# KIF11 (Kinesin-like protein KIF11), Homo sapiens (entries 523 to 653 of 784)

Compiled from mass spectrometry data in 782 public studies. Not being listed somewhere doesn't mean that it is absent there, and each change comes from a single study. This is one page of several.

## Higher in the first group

  human OVCAR3 ovarian cancer cells; wheldone (1 µM, 24 h) vs DMSO: 1.9x (n=3)
  laser-microdissected cells from formalin-fixed prostate tissue of a patient with signet ring cell carcinoma; signet ring carcinoma cells vs non-cancerous epithelial cells: quantified only in signet ring cells (n=3)
  human PSN1 pancreatic cancer cells; JNJ-64619178 plus indisulam (96 h) vs DMSO: 1.9x (n=8)
  human RD embryonal rhabdomyosarcoma cells; STAU1 knockdown vs control: 1.6x (n=3)
  human induced pluripotent stem cell-derived retinal pigment epithelium monolayers; 48 h after enzymatic dissociation vs undissociated monolayer: 2.6x (n=3)
  human RWPE-1 benign prostate epithelial cells; KSFM vs MEM culture medium in RWPE-1 cells: 1.6x (n=3)
  human SK-N-BE2 neuroblastoma cells; VZV infection (48 h) vs uninfected: 2x (n=12)
  human SK-N-BE2 neuroblastoma cells; VZV infection (30 h) vs uninfected: 1.7x (n=4)
  human SKOV3-IP1 ovarian cancer cells; 500 nM decitabine vs untreated: 1.9x (n=3)
  human U1 promonocytic cells latently infected with HIV-1; DON vs untreated: 1.3x (n=3)
  human U1 promonocytic cells latently infected with HIV-1; DON plus prostratin vs untreated: 1.4x (n=3)
  human U251 glioblastoma cells; 10 µM ALGERNON (72 h) vs untreated: 2.2x (n=3)
  human U251 glioblastoma cells carrying doxycycline-inducible shRNA; DYRK1A knockdown (doxycycline 72 h) vs same cells without doxycycline: 1.6x (n=3)
  human U251 glioblastoma cells under continuous temozolomide treatment; temozolomide for 3 days vs untreated: 1.7x (n=5)
  human U251 glioblastoma cells under continuous temozolomide treatment; temozolomide for 6 days vs untreated: 1.7x (n=5)
  human U251 glioblastoma cells under continuous temozolomide treatment; temozolomide for 21 days vs untreated: 1.5x (n=5)
  human U-2 OS osteosarcoma cells; CPSF6 knockdown vs non-silencing control, both at 32 °C: 4.5x (n=4)
  human U-2 OS osteosarcoma cells; 32 °C vs 37 °C in CPSF6 knockdown cells: 3.1x (n=4)

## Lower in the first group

  human 1BR3-hTERT immortalized fibroblasts; 6 Gy irradiation (48 h) vs untreated, in PBRM1 knockout cells: 2.7x (n=2)
  human 22Rv1 prostate cancer cells; PeS-9 (4 µM, 4 h) vs DMSO vehicle: 2x (n=3)
  human 22Rv1 prostate cancer cells; PeS-9 (4 µM, 48 h) vs DMSO vehicle: 1.6x (n=3)
  human A375 melanoma cells; A922500 (DGAT1 inhibitor, 72 h) vs untreated: 2x (n=3)
  human A375 melanoma cells; gemcitabine plus JNK-IN-8 vs gemcitabine alone: 2.4x (n=3)
  human A375 melanoma cells; vemurafenib (24 h) vs untreated: 2.7x (n=3)
  human A375 melanoma cells; riboflavin-deficient vs 1 µM riboflavin medium, 144 h: 1.6x (n=5)
  human A431 epidermoid carcinoma cells; gefitinib (48 h) vs untreated, both with control siRNA: 1.7x (n=3)
  human A549 cells; NS1 G184R vs NS1 G184 virus (F103/M106 background): 1.6x (n=6)
  human A549 lung adenocarcinoma cells pre-treated with interferon alpha; RTCB knockout vs non-targeting control, both pre-treated with interferon alpha: 2.1x (n=4)
  human A549 lung adenocarcinoma cells; bleomycin (60 ug/mL, 72 h) vs DMSO control: 2.8x (n=5)
  human A549 lung adenocarcinoma cells; dexamethasone (1 µM, 48 h) vs untreated: 2.3x (n=4)
  human A549 lung carcinoma cells; cisplatin vs dimethylformamide vehicle: 1.6x (n=5)
  human A549-ACE2 cells; tubercidin vs DMSO, SARS-CoV infected: 1.6x (n=4)
  human A549-ACE2 cells; tubercidin vs DMSO, SARS-CoV-2 infected: 1.8x (n=4)
  human A673 Ewing sarcoma cells with doxycycline-inducible EWSR1-FLI1 shRNA; doxycycline-induced EWSR1-FLI1 knockdown vs untreated: 2.1x (n=3)
  differentiated polarized monolayers of human ARPE-19 cells; LPS (24 h) vs untreated: 1.8x (n=3)
  chromatin fraction of human BLaER1 cells; ML-792 (SUMOi) vs DMSO, 24 h after induction: 1.6x (n=3)
  human BxPC-3 pancreatic ductal adenocarcinoma cells; RS-35d (20 µM, 24 h) vs DMSO vehicle: 3.5x (n=3)
  human Caco-2 cells; TNFa-mix vs untreated: 2.5x (n=6)
  human cerebral organoids derived from stem cells; day 25 vs day 0 of differentiation: 1.8x (n=4)
  human cerebral organoids derived from stem cells; day 43 vs day 0 of differentiation: 2x (n=4)
  human cerebral organoids derived from stem cells; day 70 vs day 0 of differentiation: 2.5x (n=4)
  human cerebral organoids derived from stem cells; day 120 vs day 0 of differentiation: 2.6x (n=4)
  human CHLA-10 Ewing sarcoma cells with doxycycline-inducible EWSR1-FLI1 shRNA; doxycycline-induced EWSR1-FLI1 knockdown vs untreated: 1.6x (n=3)
  human CHLA-25 Ewing sarcoma cells with doxycycline-inducible EWSR1-ERG shRNA; doxycycline-induced EWSR1-ERG knockdown vs untreated: 1.7x (n=3)
  primary human intrahepatic cholangiocytes grown in culture; 3 µM Compound X (18 h) vs DMSO vehicle: 1.7x (n=3)
  10-week cortical organoids differentiated from human induced pluripotent stem cells vs human induced pluripotent stem cells (UCLiOO017-A-1 line); cortical organoids (IDMA medium) vs undifferentiated iPSCs: 13x (n=3)
  cultured human cells (FamB set); Torin plus ATR inhibitor vs Torin alone: 1.3x (n=4)
  human neural stem cells differentiated in culture for 14 days vs human neural stem cells in culture; 14 days of differentiation (PBS) vs undifferentiated: 2x (n=3)
  embryoid bodies differentiated from human hi12 iPSCs vs human hi12 induced pluripotent stem cells; embryoid bodies vs iPSCs: 1.4x (n=3)
  embryoid bodies differentiated from human H9 embryonic stem cells vs human H9 embryonic stem cells; embryoid body differentiation vs undifferentiated stem cells: 1.5x (n=3)
  embryoid bodies differentiated from human HS980 embryonic stem cells vs human HS980 embryonic stem cells; embryoid body differentiation vs undifferentiated stem cells: 2.1x (n=3)
  FACS-sorted erythroid cells from in vitro differentiation of human CD34+ hematopoietic stem and progenitor cells; orthochromatic stage vs polychromatophilic stage: 3x (n=4)
  human EW-3 Ewing sarcoma cells with doxycycline-inducible EWSR1-ERG shRNA; doxycycline-induced EWSR1-ERG knockdown vs untreated: 1.8x (n=3)
  human GSC456 glioblastoma stem cells; YRDC knockdown vs control knockdown, both in high threonine medium: 1.5x (n=4)
  human HAP1 cells; NUP58 hypomorphic mutant clones vs empty vector control, both early passage: 1.5x (n=3)
  human HCCLM3 hepatocellular carcinoma cells; TGFB1 (10 ng/mL, 48 h) vs untreated: 1.7x (n=3)
  human HCT116 colorectal cancer cells; miR-195-5p mimic vs negative control mimic: 2.2x (n=3)
  human HCT116 colorectal cancer cells; miR-497-5p mimic vs negative control mimic: 2.3x (n=3)
  human HCT116 colon cancer cells; 20 µM berberine vs DMSO control: 2.8x (n=3, technical repeats)
  human HCT116 colon cancer cells; 40 µM berberine vs DMSO control: 5.7x (n=3, technical repeats)
  human HEK293T cells; cPDS vs untreated: 1.7x (n=5)
  human HEK293T cells; cysteine-free medium vs complete medium (24 h): 1.5x (n=4)
  human HL-60 clone 15 cells; sodium butyrate (0.5 mM, 5 days) vs undifferentiated: 1.7x (n=4)
  human HT-1080 fibrosarcoma cells; miR-940 overexpression vs control pre-miR transfection: 13x (n=4)
  human HT-1080 fibrosarcoma cells; RSL3 vs vehicle (DMSO): 1.4x (n=3)
  human HT29 colorectal cancer cells; PHD2 and GSTP1 double knockout vs control: 2.3x (n=3)
  human hTERT RPE-1 retinal pigment epithelial cells; ionizing radiation-induced senescence vs proliferating cells: 7.7x (n=4)
  NP-40-insoluble fraction of human IMR90 lung fibroblasts; replicative senescent vs proliferative: 2.8x (n=4)
  NP-40-insoluble fraction of human IMR90 lung fibroblasts; replicative senescent vs proliferative, both ATP-supplemented: 2.9x (n=4)
  NP-40-soluble fraction of human IMR90 lung fibroblasts; replicative senescent vs proliferative: 3x (n=4)
  NP-40-soluble fraction of human IMR90 lung fibroblasts; replicative senescent vs proliferative, both ATP-supplemented: 2.9x (n=4)
  total lysate of human IMR90 lung fibroblasts; replicative senescent vs proliferative: 2.8x (n=4)
  proliferative early-passage human IMR90 lung fibroblasts; serum starvation (0.01% FBS, 1 day) vs complete medium: 8.9x (n=3)
  proliferative early-passage human IMR90 lung fibroblasts; hydrogen peroxide (2 h, lysed 24 h later) vs untreated: 2.5x (n=3)
  human IMR90 lung fibroblasts; replicative senescence vs proliferative cells: 2.4x (n=4)
  human IMR90 lung fibroblasts; replicative senescence vs proliferative: 1.6x (n=4)
  human IMR90 lung fibroblasts; replicative senescence vs proliferative, both treated with 8 uM Bortezomib for 4 h: 1.6x (n=4)
  induced hepatocytes differentiated from human iPSCs in culture vs human induced pluripotent stem cells; induced hepatocytes vs iPSCs, both control: quantified only in iPSC control (n=5)
  human hiPSC-derived Ngn2-induced neurons vs human hiPSCs; Ngn2-induced neurons (18 days) vs hiPSCs: 11x (n=2)
  H9 human embryonic stem cells differentiating into induced neurons by NGN2 induction; day 4 vs day 0 of neuronal differentiation: 2.4x (n=2)
  H9 human embryonic stem cells differentiating into induced neurons by NGN2 induction; day 6 vs day 0 of neuronal differentiation: 2.2x (n=2)
  H9 human embryonic stem cells differentiating into induced neurons by NGN2 induction; day 8 vs day 0 of neuronal differentiation: 3.4x (n=2)
  H9 human embryonic stem cells differentiating into induced neurons by NGN2 induction; day 10 vs day 0 of neuronal differentiation: 3.1x (n=2)
  H9 human embryonic stem cells differentiating into induced neurons by NGN2 induction; day 12 vs day 0 of neuronal differentiation: 3.7x (n=2)
  human iPSC-derived NGN2-induced glial-free excitatory neurons (igNeurons) differentiated from iPSCs; 9 days of differentiation vs undifferentiated iPSCs: 6.6x (n=3)
  human iPSC-derived NGN2-induced glial-free excitatory neurons (igNeurons) differentiated from iPSCs; day 40 neurons vs undifferentiated iPSCs: quantified only in iPSC day 0 (n=3)
  human iPSC-derived cells carrying doxycycline-inducible NGN2, cultured feeder-free; day 14 of neuronal induction vs undifferentiated iPSCs: 7.9x (n=3)
  human iPSC-derived cardiomyocytes; day 60 vs day 5 of maturation, wild type: 27x (n=3)
  human iPSC-derived cardiomyocytes; day 60 vs day 5 of maturation, cTnC D65A mutant: 21x (n=3)
  human induced pluripotent stem cells differentiated into keratinocytes in culture; day 17 of differentiation vs day 0: 8.9x (n=5)
  human KOLF2.1J iPSCs differentiated into neurons in culture; day 3 of neuronal differentiation vs undifferentiated iPSCs: 2.5x (n=5)
  human KOLF2.1J iPSCs differentiated into neurons in culture; day 7 of neuronal differentiation vs undifferentiated iPSCs: 5.6x (n=5)
  human KOLF2.1J iPSCs differentiated into neurons in culture; day 10 of neuronal differentiation vs undifferentiated iPSCs: 8.8x (n=5)
  human KOLF2.1J iPSCs differentiated into neurons in culture; day 28 of neuronal differentiation vs undifferentiated iPSCs: 4.3x (n=5)
  human NGN3-inducible iPSC-derived neurons (NGN3m line) differentiated in culture; day 3 vs day 0 of doxycycline-induced NGN3 differentiation: 1.7x (n=3)
  human NGN3-inducible iPSC-derived neurons (NGN3m line) differentiated in culture; day 5 vs day 0 of doxycycline-induced NGN3 differentiation: 3.4x (n=3)
  human NGN3-inducible iPSC-derived neurons (NGN3m line) differentiated in culture; day 5 vs day 3 of doxycycline-induced NGN3 differentiation: 2x (n=3)
  human Ff-I01 iPSCs differentiated into hepatocyte-like cells in 2D culture; day 4 of differentiation vs day 0 iPSCs: 2.4x (n=2)
  human Ff-I01 iPSCs differentiated into hepatocyte-like cells in 2D culture; day 7 of differentiation vs day 0 iPSCs: 6.1x (n=3)
  human Ff-I01 iPSCs differentiated into hepatocyte-like cells in 2D culture; day 9 of differentiation vs day 0 iPSCs: 6.1x (n=3)
  human Ff-I01 iPSCs differentiated into hepatocyte-like cells in 2D culture; day 11 of differentiation vs day 0 iPSCs: 9.2x (n=3); this study has 3 more such comparisons
  human jejunal enteroids derived from adult stem cells; basal-out suspension culture vs Matrigel culture, both in differentiation medium for 6 days: 2.4x (n=4)
  human jejunal enteroids derived from adult stem cells; apical-out suspension culture vs Matrigel culture, both in differentiation medium for 6 days: quantified only in Matrigel enteroids (n=4)
  human JeKo-1 mantle cell lymphoma cells with CRISPR activation; CTL019 CAR-T cells (3 days) vs no CAR-T cells, non-targeting control: 1.7x (n=3)
  human K029A melanoma cells; pitavastatin (24 h) vs DMSO, in BRAF-inhibitor resistant cells: 2.1x (n=3)
  chronically BRAF-inhibitor adapted human K029A melanoma cells; pitavastatin (24 h) vs DMSO, in LacZ-expressing cells: 1.6x (n=3)
  human K562 cells with SNORD127 gene inactivated; PMA vs untreated, in SNORD127-inactivated cells: 5x (n=3)
  human K562 cells with SNORD98 gene inactivated; PMA vs untreated, in SNORD98-inactivated cells: 4x (n=4)
  human K562 cells with SNORD91A gene inactivated; PMA vs untreated, in SNORD91A-inactivated cells: 9.9x (n=4)
  human K562 chronic myeloid leukemia cells and their imatinib-resistant derivative ImR; imatinib vs untreated in K562: 1.4x (n=4)
  immortalized human KM155C25 skeletal muscle satellite cells; differentiation day 1 (24 h) vs proliferating myoblasts (day -1): 2.3x (n=3)
  immortalized human KM155C25 skeletal muscle satellite cells; differentiation day 2 (48 h) vs proliferating myoblasts (day -1): 3.3x (n=3)
  immortalized human KM155C25 skeletal muscle satellite cells; differentiation day 3 (72 h) vs proliferating myoblasts (day -1): 3.3x (n=3)
  immortalized human KM155C25 skeletal muscle satellite cells; differentiation day 4 (96 h) vs proliferating myoblasts (day -1): 3.3x (n=3)
  human LNCaP prostate cancer cells vs human RWPE-1 benign prostate epithelial cells; LNCaP prostate cancer cells vs benign RWPE-1 cells, both in MEM: 2.2x (n=3)
  human LNCaP cells grown in charcoal-stripped serum medium; 10 nM R1881 vs ethanol vehicle: 3.6x (n=3)
  human LNCaP cells; compound T (48 h) vs DMSO: 1.8x (n=3)
  human LUHMES cells differentiated towards neurons in culture; day 15 of differentiation vs day 0, wild type: 7.9x (n=3)
  MM134 human lobular carcinoma cell xenograft tumours grown intraductally in mouse mammary glands; ovariectomy with vehicle vs intact mice with vehicle: 2x (n=5)
  human MCF10A cells; TGF-β1 (10 days) vs untreated: 1.3x (n=2)
  human MCF-7 breast cancer cells; FGF2 (24 h) vs control: 1.6x (n=3)
  human MCF-7 breast cancer cells; FGF4 (24 h) vs control: 2.1x (n=3)
  human MCF7 breast cancer cells; STARD7 shRNA knockdown vs control shRNA: 5.6x (n=3)
  human MCF7 breast cancer cells; tamoxifen-resistant (TAMR) cells with 4-hydroxytamoxifen vs parental cells in normal medium: 1.6x (n=3)
  human MDA-MB-231 breast cancer cells; palbociclib (7 days) vs DMSO, in serum-containing medium: 4.3x (n=2)
  human MDA-MB-231 breast cancer cells; palbociclib (7 days) vs DMSO, serum-free medium for the last 24 h: 3.6x (n=3)
  serum-free culture medium of human MDA-MB-231 breast cancer cells; palbociclib (7 days) vs DMSO: 1.9x (n=3)
  human MDA-MB-231 breast cancer cells; CASP3 shRNA vs scrambled shRNA, 3 days after transduction: 1.3x (n=2)
  Mel-167 circulating melanoma tumor cell line with doxycycline-inducible CTTN shRNA; doxycycline-induced CTTN knockdown vs uninduced: 2.5x (n=3)
  human MHH-ES-1 Ewing sarcoma cells with doxycycline-inducible EWSR1-FLI1 shRNA; doxycycline-induced EWSR1-FLI1 knockdown vs untreated: 2.7x (n=3)
  human MIA PaCa-2 pancreatic cancer cells; JPH203 vs untreated: 1.6x (n=3)